## Saccharomyces cerevisiae ILV1 (Threonine dehydratase, mitochondrial)

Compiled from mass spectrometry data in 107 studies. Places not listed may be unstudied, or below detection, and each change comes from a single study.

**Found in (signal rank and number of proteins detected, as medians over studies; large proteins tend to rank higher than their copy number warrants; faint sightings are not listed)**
cultured cells; no. 390 of 2800 (89 studies, middle half 310 to 540)
meiotic cells; no. 710 of 2600 (1 study)
colonies; no. 830 of 2500 (1 study)

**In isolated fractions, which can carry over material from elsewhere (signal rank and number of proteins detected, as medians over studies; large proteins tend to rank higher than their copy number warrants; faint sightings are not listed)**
cultured cells, vacuolar membrane; no. 77 of 2600 (1 study)
cultured cells, mitochondria; no. 80 of 2600 (7 studies, 31 to 220)
cultured cells, crude membranes; no. 140 of 3500 (1 study)
cultured cells, 3,000 g pellet; no. 170 of 3900 (1 study)
cultured cells, 1,000 g pellet; no. 190 of 3900 (1 study)
cultured cells, carbonate-washed membranes; no. 170 of 2900 (1 study)
cultured cells, nucleus; no. 260 of 3400 (2 studies, 120 to 390)
cultured cells, ribosomes; no. 220 of 1900 (1 study)
cultured cells, soluble fraction; no. 330 of 2200 (4 studies, 250 to 470)
cultured cells, insoluble fraction; no. 400 of 3000 (2 studies, 290 to 500)
cultured cells, 6,000 g pellet; no. 460 of 4000 (1 study)
cultured cells, chromatin; no. 530 of 4300 (2 studies, 500 to 560)
cultured cells, ER membranes, Rtn1 immunoisolation; no. 410 of 1600 (1 study)

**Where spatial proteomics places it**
mitochondrion; yeast cells

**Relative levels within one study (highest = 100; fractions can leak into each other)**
fractions of cultured cells: 3,000 g pellet 100, 1,000 g pellet 72, 6,000 g pellet 25, 78,000 g pellet 1, down to 24,000 g pellet 1

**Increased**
Zeocin vs untreated, in wild-type cells — chromatin fraction of alpha-factor G1-arrested Saccharomyces cerevisiae cells — 1.4-fold (n=3)
pho81 deletion vs wild type, both under phosphate starvation — Saccharomyces cerevisiae W303-derived yeast cells — 1.7-fold (n=3)
atg13 pho81 double deletion vs wild type, both under phosphate starvation — Saccharomyces cerevisiae W303-derived yeast cells — 1.6-fold (n=3)

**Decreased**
12 °C vs 30 °C — Saccharomyces cerevisiae bioethanol strain Ethanol Red grown in anaerobic glucose-limited chemostats — 1.8-fold (n=3)
10 mM 3-AT (15 min) vs untreated, monosome fraction — sucrose gradient fractions of formaldehyde-crosslinked cytoplasmic extracts from Saccharomyces cerevisiae BY4741 cells — 2.1-fold (n=4)

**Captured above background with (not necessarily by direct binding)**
wild-type uS5-FTP pull-down vs FTP alone — FTP affinity purifications from Saccharomyces cerevisiae cells — quantified only in uS5 wild type (n=4)

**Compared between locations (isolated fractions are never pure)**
pellet vs supernatant fraction, unstressed — high-speed sedimentation fractions of cross-linked lysate of Saccharomyces cerevisiae cells expressing Myc-tagged Tpk3 — 2.5-fold lower (n=3)